U6 snRNA-associated Sm-like protein LSm3 (LSM3), Triticum aestivum

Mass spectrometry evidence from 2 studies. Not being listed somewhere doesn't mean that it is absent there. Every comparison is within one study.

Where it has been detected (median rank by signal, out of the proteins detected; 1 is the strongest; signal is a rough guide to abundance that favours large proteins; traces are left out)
leaf	no. 1700 of 4100 (1 study)
root	no. 2600 of 6100 (1 study)

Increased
leaves of hydroponically grown wheat seedlings (cultivar Leningradskaya 6) | drought (20% PEG-6000, 8 days) vs control | 1.8× (n=3)